**Nuclease and high-salt chromatin fraction of mouse Ba/F3 cells expressing FLT3-ITD in the juxtamembrane domain, untreated [1-486 of 5348]**

The cells are mouse Ba/F3 pro-B cells that carry a FLT3 receptor with an internal tandem duplication in the juxtamembrane domain, the form that responds to midostaurin. In the fifth of six sequential extraction steps, the remaining pellet was digested with Benzonase nuclease in high salt. This step releases proteins bound to DNA and chromatin.

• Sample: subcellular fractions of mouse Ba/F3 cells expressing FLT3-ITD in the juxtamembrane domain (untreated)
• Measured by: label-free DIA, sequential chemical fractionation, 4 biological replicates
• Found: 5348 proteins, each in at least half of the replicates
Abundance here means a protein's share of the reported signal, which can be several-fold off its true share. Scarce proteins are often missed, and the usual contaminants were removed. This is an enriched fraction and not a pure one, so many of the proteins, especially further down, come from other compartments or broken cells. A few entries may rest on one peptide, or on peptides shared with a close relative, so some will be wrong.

• Hist4h4 [26%]
• Hist1h1e [3.9%]
• Hist1h1b [2.3%]
• Hnrnpa2b1 [2.2%, known location: nucleus and nucleoplasm]
• Hnrnpa1 [2%, known location: nucleus and cytoplasm]
• Npm1 [1.4%, known location: nucleus and nucleolus]
• Atp5f1b [0.97%, known location: mitochondrion]
• Ncl [0.96%, known location: nucleus and nucleolus]
• Hnrnpab [0.77%, known location: nucleus and cytoplasm]
• Slc25a5 [0.75%, known location: mitochondrion and membrane]
• Hnrnpu [0.71%, known location: nucleus and chromosome]
• H2afy [0.65%]
• Hnrnpc [0.55%, known location: nucleus]
• Hnrnpd [0.53%, known location: nucleus and cytoplasm]
• Hnrnpa0 [0.49%, known location: nucleus]
• Hist1h1c [0.47%]
• Hnrnpk [0.46%, known location: cytoplasm and nucleus]
• Srsf1 [0.46%, known location: cytoplasm and nucleus]
• Srsf7 [0.45%, known location: nucleus and cytoplasm]
• Mdh2 [0.43%, known location: mitochondrion]
• Hnrnpl [0.42%, known location: nucleus and nucleoplasm]
• H1f0 [0.41%]
• Ddx5 [0.4%, known location: nucleus and nucleolus]
• Snrpd2 [0.36%, known location: cytoplasm and cytosol]
• Hist1h1a [0.35%]
• Mybbp1a [0.3%, known location: nucleus and nucleolus]
• Ptbp1 [0.3%, known location: nucleus]
• Ddx21 [0.29%, known location: nucleus and nucleolus]
• Hspa8 [0.28%, known location: cytoplasm and melanosome]
• Hnrnpm [0.27%, known location: nucleus]
• Srsf3 [0.27%, known location: nucleus and cytoplasm]
• Shmt2 [0.27%, known location: mitochondrion and cytoplasm]
• Nolc1 [0.26%, known location: nucleus and nucleolus]
• Fbll1 [0.26%, known location: nucleus and nucleolus]
• Elavl1 [0.25%, known location: cytoplasm and nucleus]
• Dhx9 [0.24%, known location: nucleus and nucleoplasm]
• Rpl14 [0.24%, known location: cytoplasm]
• Ppib [0.23%, known location: endoplasmic reticulum and melanosome]
• Rsl1d1 [0.23%, known location: nucleus and nucleolus]
• Hp1bp3 [0.23%, known location: nucleus and chromosome]
• Rpl18 [0.23%, known location: cytoplasm and cytosol]
• Lrrc59 [0.23%, known location: microsome membrane and endoplasmic reticulum]
• Snrpd3 [0.22%, known location: cytoplasm and cytosol]
• Tra2b [0.22%, known location: nucleus]
• Snu13 [0.21%, known location: nucleus and nucleolus]
• Rpl4 [0.21%, known location: cytoplasm]
• Top1 [0.21%, known location: nucleus and nucleolus]
• Tardbp [0.2%, known location: nucleus and cytoplasm]
• Rbm39 [0.2%, known location: nucleus]
• Rpl27a [0.19%, known location: cytoplasm]
• Rpl27 [0.19%, known location: cytoplasm and cytosol]
• Dek [0.19%, known location: nucleus]
• Tmpo [0.19%]
• Rps6 [0.19%, known location: cytoplasm and nucleus]
• Ssr1 [0.19%, known location: endoplasmic reticulum]
• Snrnp70 [0.19%, known location: nucleus and nucleoplasm]
• Ddx39a [0.18%, known location: nucleus and cytoplasm]
• Rpsa [0.18%, known location: cell membrane and cytoplasm]
• Fbl [0.18%, known location: nucleus and nucleolus]
• Rplp2 [0.17%]
• Rcc1 [0.17%, known location: nucleus and chromosome]
• Rpl7a [0.17%, known location: cytoplasm]
• Hmga1 [0.17%, known location: nucleus and chromosome]
• Ddx39b [0.16%, known location: nucleus and cytoplasm]
• U2af2 [0.16%, known location: nucleus]
• Rpl26 [0.16%, known location: cytoplasm]
• Hnrnpf [0.16%, known location: nucleus and nucleoplasm]
• Hnrnpdl [0.16%, known location: nucleus and cytoplasm]
• Hnrnph1 [0.16%, known location: nucleus and nucleoplasm]
• Rps13 [0.16%, known location: cytoplasm and nucleus]
• Npm3 [0.15%, known location: nucleus and nucleolus]
• Top2a [0.15%, known location: cytoplasm and nucleus]
• Rnps1 [0.15%, known location: nucleus and cytoplasm]
• Sf3b1 [0.15%, known location: nucleus]
• Srsf2 [0.15%, known location: nucleus and nucleoplasm]
• Atp5mg [0.14%, known location: mitochondrion]
• Sf3b3 [0.14%, known location: nucleus]
• Snrpg [0.14%, known location: cytoplasm and cytosol]
• Rps9 [0.14%, known location: cytoplasm and nucleus]
• Alyref [0.14%, known location: nucleus and cytoplasm]
• Mthfd1l [0.14%, known location: mitochondrion]
• Rps25 [0.14%, known location: cytoplasm]
• Rpl12 [0.13%, known location: cytoplasm]
• Rpn1 [0.13%, known location: endoplasmic reticulum]
• Rps14 [0.13%, known location: cytoplasm and nucleus]
• Vapa [0.13%, known location: endoplasmic reticulum and cell membrane]
• Rpl31 [0.13%, known location: cytoplasm]
• Rps8 [0.13%, known location: cytoplasm and membrane]
• Rack1 [0.13%, known location: cell membrane and cytoplasm]
• Dkc1 [0.12%, known location: nucleus and nucleolus]
• Rps15a [0.12%, known location: cytoplasm and nucleus]
• Syncrip [0.12%, known location: nucleus and nucleoplasm]
• Rps3 [0.12%, known location: cytoplasm and nucleus]
• Lbr [0.12%, known location: nucleus and cytoplasm]
• Fam162a [0.12%, known location: mitochondrion]
• Hsd17b10 [0.12%, known location: mitochondrion]
• Rbm14 [0.12%, known location: nucleus and nucleolus]
• Rpl21 [0.12%, known location: cytoplasm and cytosol]
• Snrpe [0.12%, known location: cytoplasm and cytosol]
• Eef1a1 [0.12%, known location: cytoplasm and nucleus]
• Hnrnpr [0.12%]
• Erh [0.12%, known location: nucleus]
• Rpl10a [0.12%, known location: cytoplasm]
• Rbm3 [0.12%, known location: nucleus and cytoplasm]
• Cbx3 [0.12%, known location: nucleus]
• Rps3a [0.11%, known location: cytoplasm and nucleus]
• Sf3b2 [0.11%, known location: nucleus]
• Prpf19 [0.11%, known location: nucleus and nucleoplasm]
• Mcm5 [0.11%, known location: nucleus and chromosome]
• Hnrnpul2 [0.11%, known location: nucleus]
• Snrpa1 [0.11%, known location: nucleus]
• Sarnp [0.11%, known location: nucleus]
• Ddost [0.11%, known location: endoplasmic reticulum]
• Fus [0.11%, known location: nucleus]
• Glud1 [0.11%, known location: mitochondrion and endoplasmic reticulum]
• Lyar [0.11%, known location: nucleus and nucleolus]
• Trim28 [0.11%, known location: nucleus]
• Sfpq [0.11%, known location: nucleus and cytoplasm]
• Rpl13 [0.11%, known location: cytoplasm]
• Ilf3 [0.11%, known location: nucleus and nucleolus]
• Matr3 [0.1%, known location: nucleus]
• Rps28 [0.1%, known location: cytoplasm and cytosol]
• Rcc2 [0.1%, known location: nucleus and nucleolus]
• Gzmb [0.1%, known location: secreted and cytolytic granule]
• Mcm2 [0.1%, known location: nucleus and chromosome]
• Rpl23 [0.099%, known location: cytoplasm]
• Thrap3 [0.098%, known location: nucleus and nucleoplasm]
• Pcbp1 [0.097%, known location: nucleus and cytoplasm]
• Cs [0.096%, known location: mitochondrion]
• Rps11 [0.095%, known location: cytoplasm and nucleus]
• Cycs [0.094%, known location: mitochondrion]
• Nhp2 [0.093%, known location: nucleus and nucleolus]
• Rps16 [0.092%, known location: cytoplasm and nucleus]
• Banf1 [0.092%, known location: nucleus and chromosome]
• Rpl6 [0.092%, known location: cytoplasm and cytosol]
• Rpl30 [0.092%, known location: cytoplasm]
• Map3k19 [0.092%]
• Hspa9 [0.091%, known location: mitochondrion and nucleus]
• Rplp0 [0.09%, known location: nucleus and cytoplasm]
• Rpl8 [0.09%, known location: cytoplasm]
• Baz1b [0.09%, known location: nucleus]
• Smarca5 [0.09%, known location: nucleus and chromosome]
• Prpf8 [0.089%, known location: nucleus]
• Mogs [0.089%, known location: endoplasmic reticulum]
• Rpn2 [0.089%, known location: endoplasmic reticulum]
• Srrm2 [0.087%, known location: nucleus]
• Rps5 [0.086%, known location: cytoplasm and nucleus]
• Rpl5 [0.086%, known location: cytoplasm and nucleus]
• Bclaf1 [0.086%, known location: cytoplasm and nucleus]
• Rpl17 [0.085%, known location: cytoplasm]
• Ilf2 [0.085%, known location: nucleus and nucleolus]
• H2afx [0.084%]
• Pcbp2 [0.084%, known location: nucleus and cytoplasm]
• Rpl7 [0.084%, known location: cytoplasm]
• Ssrp1 [0.084%, known location: nucleus and chromosome]
• Rbbp4 [0.083%, known location: nucleus and chromosome]
• Rps17 [0.083%, known location: cytoplasm and nucleus]
• Asph [0.083%, known location: endoplasmic reticulum and sarcoplasmic reticulum membrane]
• Mcm7 [0.083%, known location: nucleus and chromosome]
• Snrpf [0.083%, known location: cytoplasm and cytosol]
• Acin1 [0.083%, known location: nucleus and nucleoplasm]
• Rpl15 [0.082%, known location: cytoplasm]
• Mcm3 [0.082%, known location: nucleus and chromosome]
• Nop56 [0.082%, known location: nucleus and nucleolus]
• Hist2h2ab [0.081%]
• Rpl3 [0.081%, known location: nucleus and nucleolus]
• Dnah7b [0.081%]
• Ssb [0.081%, known location: nucleus]
• Snrnp200 [0.08%, known location: nucleus]
• Hmgb2 [0.08%, known location: nucleus and chromosome]
• Pdcd11 [0.078%, known location: nucleus and nucleolus]
• Phb2 [0.078%, known location: mitochondrion and cytoplasm]
• Fau [0.078%, known location: nucleus and cytoplasm]
• Srsf9 [0.077%, known location: nucleus]
• Srsf6 [0.075%, known location: nucleus]
• Dlst [0.075%, known location: mitochondrion and nucleus]
• Eftud2 [0.075%, known location: nucleus]
• Raly [0.074%, known location: nucleus]
• Pycr2 [0.074%, known location: cytoplasm and mitochondrion]
• Ubtf [0.073%, known location: nucleus and nucleolus]
• Slc25a4 [0.072%, known location: mitochondrion and membrane]
• Hspa5 [0.072%, known location: endoplasmic reticulum and melanosome]
• Snrpc [0.072%, known location: nucleus]
• Tra2a [0.071%, known location: nucleus]
• Rpl38 [0.071%, known location: cytoplasm]
• Hadhb [0.069%, known location: mitochondrion and endoplasmic reticulum]
• Tomm70 [0.069%, known location: mitochondrion]
• Rps20 [0.069%, known location: cytoplasm]
• Cbx5 [0.069%, known location: nucleus and chromosome]
• Khdrbs1 [0.069%, known location: nucleus and cytoplasm]
• Rpl36 [0.068%, known location: cytoplasm and cytosol]
• Rps4x [0.068%, known location: cytoplasm and nucleus]
• Mcm4 [0.068%, known location: nucleus and chromosome]
• Glyr1 [0.067%, known location: nucleus and chromosome]
• Ddx17 [0.067%, known location: nucleus and nucleolus]
• Nono [0.067%, known location: nucleus and nucleolus]
• Rpl23a [0.067%, known location: cytoplasm and nucleus]
• Ddx47 [0.066%, known location: nucleus and nucleolus]
• Nop58 [0.065%, known location: nucleus and nucleolus]
• Celf2 [0.065%, known location: nucleus and cytoplasm]
• Pdia3 [0.065%, known location: endoplasmic reticulum and melanosome]
• Pdia6 [0.064%, known location: endoplasmic reticulum and cell membrane]
• Sap18 [0.064%, known location: nucleus and cytoplasm]
• Aldh18a1 [0.064%, known location: mitochondrion]
• Chd4 [0.064%, known location: nucleus and cytoplasm]
• Ssr4 [0.063%, known location: endoplasmic reticulum]
• Cdca8 [0.062%, known location: nucleus and nucleolus]
• Snrpd1 [0.062%, known location: cytoplasm and cytosol]
• Nup93 [0.062%, known location: nucleus and nuclear pore complex]
• Snrpa [0.061%, known location: nucleus]
• Lsm3 [0.061%, known location: nucleus]
• Rps26 [0.061%, known location: cytoplasm and cytosol]
• Rpl35 [0.06%, known location: cytoplasm]
• Smu1 [0.06%, known location: cytoplasm and nucleus]
• Vim [0.06%, known location: cytoplasm and cytoskeleton]
• Rps23 [0.06%, known location: cytoplasm and cytosol]
• Sf1 [0.06%, known location: nucleus]
• Rps19 [0.06%, known location: cytoplasm and nucleus]
• Idh2 [0.059%, known location: mitochondrion]
• Rpl18a [0.059%, known location: cytoplasm]
• Dhx15 [0.058%, known location: nucleus and nucleolus]
• Numa1 [0.058%, known location: nucleus and nucleoplasm]
• Rpl35a [0.058%, known location: cytoplasm]
• Lmnb1 [0.058%, known location: nucleus]
• Snd1 [0.058%, known location: cytoplasm and nucleus]
• Echs1 [0.057%, known location: mitochondrion]
• Rpl22 [0.057%, known location: cytoplasm]
• Eif5a [0.057%, known location: cytoplasm and nucleus]
• Mki67 [0.057%, known location: chromosome and nucleus]
• Nop2 [0.057%, known location: nucleus and nucleolus]
• Phb [0.057%]
• Sf3a1 [0.057%, known location: nucleus]
• Slc25a3 [0.056%, known location: mitochondrion]
• Actl6a [0.056%, known location: nucleus]
• Hsd17b12 [0.055%, known location: endoplasmic reticulum]
• Snrnp40 [0.055%, known location: nucleus]
• Stt3a [0.055%, known location: endoplasmic reticulum]
• U2af1 [0.054%, known location: nucleus]
• Mlec [0.054%, known location: endoplasmic reticulum]
• Eif4a3 [0.054%, known location: nucleus and cytoplasm]
• Vdac1 [0.054%, known location: mitochondrion and cell membrane]
• Sec61g [0.054%, known location: endoplasmic reticulum]
• Rps24 [0.053%, known location: cytoplasm and nucleus]
• Dazap1 [0.053%, known location: cytoplasm and nucleus]
• Rpl19 [0.053%, known location: cytoplasm]
• Top2b [0.053%, known location: nucleus and nucleolus]
• Srsf5 [0.053%, known location: nucleus]
• Mcm6 [0.053%, known location: nucleus and chromosome]
• Mrto4 [0.052%, known location: nucleus and nucleolus]
• Pum3 [0.052%, known location: nucleus and nucleolus]
• Ndufs1 [0.052%, known location: mitochondrion]
• Sf3a3 [0.051%, known location: nucleus]
• Hsd17b4 [0.051%, known location: peroxisome]
• Cbx1 [0.051%, known location: nucleus]
• Rps21 [0.05%, known location: cytoplasm and cytosol]
• Ruvbl1 [0.05%, known location: nucleus and nucleoplasm]
• Rps2 [0.05%, known location: cytoplasm and nucleus]
• Gar1 [0.05%, known location: nucleus and nucleolus]
• Mta2 [0.049%, known location: nucleus]
• Sf3b6 [0.049%, known location: nucleus]
• Smc3 [0.049%, known location: nucleus and chromosome]
• Gatad2a [0.049%, known location: nucleus and chromosome]
• Usp39 [0.049%, known location: nucleus]
• Hist1h1d [0.049%]
• Smchd1 [0.049%, known location: chromosome]
• Dnmt1 [0.049%, known location: nucleus and cytoplasm]
• Rpl28 [0.049%, known location: cytoplasm]
• Puf60 [0.048%, known location: nucleus]
• Cisd2 [0.048%, known location: endoplasmic reticulum and mitochondrion]
• Srsf11 [0.048%]
• Psip1 [0.047%, known location: nucleus]
• Hadha [0.047%, known location: mitochondrion]
• Api5 [0.047%, known location: nucleus and cytoplasm]
• Rpl22l1 [0.046%]
• Nol6 [0.046%, known location: nucleus and nucleolus]
• Canx [0.045%, known location: endoplasmic reticulum and mitochondrion]
• Hells [0.045%, known location: nucleus]
• Znf706 [0.045%, known location: cytoplasm and nucleus]
• Spcs3 [0.045%, known location: endoplasmic reticulum]
• Smc1a [0.045%, known location: nucleus and chromosome]
• Snrpb2 [0.045%, known location: nucleus]
• Khsrp [0.045%, known location: nucleus and cytoplasm]
• Vdac2 [0.044%, known location: mitochondrion and membrane]
• Vdac3 [0.044%, known location: mitochondrion and membrane]
• Rpl32 [0.043%, known location: cytoplasm]
• Cox4i1 [0.043%, known location: mitochondrion]
• Chtop [0.042%, known location: nucleus and nucleolus]
• Rbpj [0.042%, known location: nucleus and cytoplasm]
• Atp5f1d [0.042%, known location: mitochondrion]
• Sumo1 [0.042%, known location: nucleus and cytoplasm]
• Srrt [0.041%, known location: nucleus and nucleoplasm]
• Ruvbl2 [0.041%, known location: nucleus and nucleoplasm]
• Rbbp7 [0.041%, known location: nucleus]
• Ppp1ca [0.041%, known location: cytoplasm and nucleus]
• Acat1 [0.041%, known location: mitochondrion]
• Ndufv2 [0.041%, known location: mitochondrion]
• Ddx18 [0.041%, known location: nucleus and nucleolus]
• Kpnb1 [0.041%, known location: cytoplasm and nucleus]
• Hcfc1 [0.041%, known location: nucleus and cytoplasm]
• Snw1 [0.041%, known location: nucleus]
• Vrk1 [0.041%, known location: nucleus and cytoplasm]
• Plec [0.041%, known location: cytoplasm and cytoskeleton]
• Mtco2 [0.04%, known location: mitochondrion]
• Dld [0.04%, known location: mitochondrion and nucleus]
• Celf1 [0.04%, known location: nucleus and cytoplasm]
• Rpl9 [0.04%, known location: cytoplasm]
• Cstf2 [0.04%, known location: nucleus]
• Ddx42 [0.04%, known location: cytoplasm and nucleus]
• Padi4 [0.04%, known location: cytoplasm and nucleus]
• Ssr3 [0.04%, known location: endoplasmic reticulum]
• Eef1g [0.04%]
• Nsun2 [0.04%, known location: nucleus and nucleolus]
• Rpl24 [0.04%, known location: cytoplasm]
• Prdx3 [0.04%, known location: mitochondrion and cytoplasm]
• Ermp1 [0.04%, known location: endoplasmic reticulum]
• Hspe1 [0.039%, known location: mitochondrion]
• Lsm4 [0.039%, known location: nucleus]
• Phf5a [0.039%, known location: nucleus]
• Spcs2 [0.039%, known location: endoplasmic reticulum]
• Ddx27 [0.039%, known location: nucleus and nucleolus]
• Sart1 [0.039%, known location: nucleus]
• Smarcc1 [0.038%, known location: nucleus and cytoplasm]
• Ccar1 [0.038%, known location: cytoplasm and perinuclear region]
• Rps10 [0.038%, known location: cytoplasm and nucleus]
• Nup62 [0.038%, known location: nucleus and nuclear pore complex]
• Ndufa13 [0.038%, known location: mitochondrion and nucleus]
• Eef2 [0.038%, known location: cytoplasm and nucleus]
• Ogdh [0.037%, known location: mitochondrion and nucleus]
• Aifm1 [0.037%, known location: mitochondrion and cytoplasm]
• Sub1 [0.037%, known location: nucleus]
• Manf [0.037%, known location: secreted and endoplasmic reticulum]
• Atp5f1e [0.037%, known location: mitochondrion]
• Smarca4 [0.037%, known location: nucleus]
• Bicra [0.037%, known location: nucleus]
• Atp5md [0.037%]
• Nat10 [0.037%, known location: nucleus and nucleolus]
• Wbp11 [0.037%, known location: nucleus and cytoplasm]
• Kpna2 [0.036%, known location: cytoplasm and nucleus]
• Cmas [0.036%, known location: nucleus]
• Ctcf [0.036%, known location: nucleus and nucleoplasm]
• Nudt21 [0.036%, known location: nucleus and cytoplasm]
• Rttn [0.036%, known location: cytoplasm and cytoskeleton]
• Ndufs3 [0.035%, known location: mitochondrion]
• Naca [0.035%]
• Uqcrc2 [0.035%, known location: mitochondrion]
• Rps15 [0.035%, known location: cytoplasm]
• Prpf40a [0.035%, known location: nucleus]
• Pa2g4 [0.035%, known location: cytoplasm and nucleus]
• C1qbp [0.035%, known location: mitochondrion and nucleus]
• Vcp [0.035%, known location: cytoplasm and cytosol]
• Atp5pb [0.035%, known location: mitochondrion]
• Ptrh2 [0.035%, known location: mitochondrion]
• Mtdh [0.034%, known location: endoplasmic reticulum and nucleus]
• Smarcb1 [0.034%, known location: nucleus]
• Smarce1 [0.034%, known location: nucleus]
• Tufm [0.034%, known location: mitochondrion]
• Ostc [0.033%, known location: endoplasmic reticulum and membrane]
• Lsm8 [0.033%, known location: nucleus]
• Tpr [0.033%, known location: nucleus and nuclear pore complex]
• Slc25a1 [0.033%, known location: mitochondrion]
• Cdc5l [0.033%, known location: nucleus and cytoplasm]
• Rbm15 [0.033%, known location: nucleus and nucleoplasm]
• Prpf6 [0.033%, known location: nucleus and nucleoplasm]
• Eef1d [0.033%, known location: nucleus]
• Tpx2 [0.033%, known location: nucleus and cytoplasm]
• Pds5b [0.033%, known location: nucleus]
• Aldoa [0.033%, known location: cytoplasm and myofibril]
• Xrn2 [0.033%, known location: nucleus and nucleolus]
• Fut8 [0.032%, known location: Golgi]
• Safb [0.032%, known location: nucleus]
• Sfxn1 [0.032%, known location: mitochondrion]
• Prpf4 [0.032%, known location: nucleus]
• Hdac1 [0.032%, known location: nucleus]
• Ik [0.032%, known location: nucleus and nucleoplasm]
• Cpsf6 [0.032%, known location: nucleus and nucleoplasm]
• Cbln4 [0.032%, found in 3 of 4, known location: secreted and synapse]
• Rbm25 [0.032%, known location: nucleus and cytoplasm]
• Vezf1 [0.031%]
• Mafg [0.031%, known location: nucleus]
• Son [0.031%, known location: nucleus]
• Ppig [0.031%, known location: nucleus]
• Parp1 [0.031%, known location: chromosome and nucleus]
• Hnrnph2 [0.031%, known location: nucleus and nucleoplasm]
• Bub3 [0.031%, known location: nucleus and chromosome]
• Mtatp8 [0.031%, known location: mitochondrion]
• Rad21 [0.03%, known location: nucleus and chromosome]
• Rpl34 [0.03%, known location: cytoplasm and cytosol]
• G3bp1 [0.03%, known location: cytoplasm and cytosol]
• Sf3b4 [0.03%, known location: nucleus]
• Uhrf1 [0.03%, known location: nucleus]
• Dnaja3 [0.03%, known location: mitochondrion and cytoplasm]
• U2surp [0.03%, known location: nucleus]
• Fubp3 [0.03%]
• Pcna [0.03%, known location: nucleus]
• Cox5a [0.03%, known location: mitochondrion]
• Slc25a11 [0.03%, known location: mitochondrion]
• Pitrm1 [0.03%, known location: mitochondrion]
• Polr2c [0.03%, known location: nucleus]
• Srrm1 [0.03%, known location: nucleus]
• Ptbp2 [0.03%, known location: nucleus]
• Cebpe [0.03%, known location: nucleus]
• Sec11a [0.029%, known location: endoplasmic reticulum]
• Nsf [0.029%, known location: cytoplasm]
• Lsm2 [0.029%, known location: nucleus]
• Nop16 [0.029%, known location: nucleus and nucleolus]
• Rrp1b [0.029%, known location: nucleus and nucleolus]
• Nup35 [0.029%, known location: nucleus and nuclear pore complex]
• Bysl [0.029%, known location: cytoplasm and nucleus]
• Cyc1 [0.029%, known location: mitochondrion]
• Atad1 [0.029%, known location: mitochondrion and peroxisome]
• Cpsf1 [0.029%, known location: nucleus and nucleoplasm]
• Rrp7a [0.029%, known location: nucleus and nucleolus]
• Fip1l1 [0.029%, known location: nucleus]
• Noc3l [0.028%, known location: nucleus and nucleolus]
• Uqcrc1 [0.028%, known location: mitochondrion]
• Rpl10 [0.028%, known location: cytoplasm]
• Rangap1 [0.028%, known location: cytoplasm and nucleus]
• Ube2i [0.028%, known location: nucleus and cytoplasm]
• Ptbp3 [0.028%]
• Tomm20 [0.028%, known location: mitochondrion]
• Fubp1 [0.028%, known location: nucleus]
• Arl6ip5 [0.028%, known location: endoplasmic reticulum and cell membrane]
• Mrpl12 [0.028%, known location: mitochondrion]
• Hspd1 [0.028%, known location: mitochondrion]
• Cpsf4 [0.028%, known location: nucleus]
• Cbwd1 [0.028%]
• Emg1 [0.028%, known location: nucleus and nucleolus]
• Bcas2 [0.027%, known location: nucleus and nucleolus]
• Rfc2 [0.027%, known location: nucleus]
• Dpf2 [0.027%, known location: nucleus and cytoplasm]
• Prdx5 [0.027%, known location: mitochondrion and cytoplasm]
• Nup50 [0.027%, known location: nucleus and nuclear pore complex]
• Tecr [0.027%, known location: endoplasmic reticulum]
• Rrs1 [0.027%, known location: nucleus and nucleolus]
• Myef2 [0.026%, known location: nucleus]
• Osbpl8 [0.026%, known location: endoplasmic reticulum and nucleus]
• Pds5a [0.026%, known location: nucleus]
• Ndufv1 [0.026%, known location: mitochondrion]
• Brwd1 [0.026%, known location: cytoplasm and nucleus]
• Baz1a [0.026%, known location: nucleus]
• Ndufa2 [0.026%, known location: mitochondrion]
• Fv4 [0.026%]
• Ddx6 [0.026%, known location: cytoplasm and p-body]
• Cebpz [0.026%, known location: nucleus]
• Acaa2 [0.026%, known location: mitochondrion]
• Mthfd2 [0.026%, known location: mitochondrion]
• Luc7l2 [0.026%, known location: nucleus and nucleoplasm]
• Incenp [0.026%, known location: chromosome and centromere]
• Ppp1r10 [0.026%, known location: nucleus and chromosome]
• Pofut2 [0.026%, found in 2 of 4, known location: endoplasmic reticulum and Golgi]
• Abcb11 [0.026%, known location: apical cell membrane and recycling endosome membrane]
• Creb1 [0.026%, known location: nucleus]
• Fkbp8 [0.025%, known location: mitochondrion]
• Agps [0.025%, known location: peroxisome]
• Luc7l3 [0.025%, known location: nucleus]
• Ppp2r1a [0.025%, known location: cytoplasm and nucleus]
• Serbp1 [0.025%, known location: cytoplasm and nucleus]
• Immt [0.025%, known location: mitochondrion]
• Nup98 [0.025%, known location: nucleus and nuclear pore complex]
• Ndufa12 [0.025%, known location: mitochondrion]
• Fen1 [0.025%, known location: nucleus and nucleolus]
• Mbd3 [0.025%, known location: nucleus and chromosome]
• Rbm10 [0.025%]
• Srp14 [0.025%, known location: cytoplasm]
• Rfc5 [0.025%, known location: nucleus]
• Tial1 [0.024%, known location: nucleus and cytoplasm]
• Nxf1 [0.024%, known location: nucleus and nucleoplasm]
• Trip12 [0.024%, known location: nucleus and nucleoplasm]
• Nsa2 [0.024%, known location: nucleus and nucleolus]
• Prpf31 [0.024%, known location: nucleus and cajal body]
• Sec61a1 [0.024%, known location: endoplasmic reticulum]
• Ybx1 [0.024%, known location: cytoplasm and nucleus]
• Nifk [0.024%, known location: nucleus and nucleolus]
• Drap1 [0.024%, known location: nucleus]
• Prpf4b [0.024%]
• Ewsr1 [0.024%, known location: nucleus and cytoplasm]
• Hsp90ab1 [0.024%, known location: cytoplasm and melanosome]
• Pnn [0.024%, known location: nucleus and cell junction]
• Ctnnbl1 [0.024%, known location: nucleus]
• Wdr5 [0.024%, known location: nucleus]
• Mta1 [0.024%, known location: nucleus and cytoplasm]
• Kif22 [0.024%, known location: nucleus and cytoplasm]
• Aurkb [0.024%, known location: nucleus and chromosome]
• Rae1 [0.024%, known location: cytoplasm and nucleus]
• Rbm17 [0.024%, known location: nucleus]
• Rrp12 [0.024%, known location: nucleus and nucleolus]

Histone H4 dominates, followed by several linker histone H1 variants and macroH2A (H2afy), as expected for digested chromatin. hnRNPs, splicing factors and nucleolar proteins (nucleolin, nucleophosmin, Ddx21, Nolc1) are also abundant. Mitochondrial proteins such as ATP synthase beta and Mdh2 show that some organelle material remains in the pellet at this step.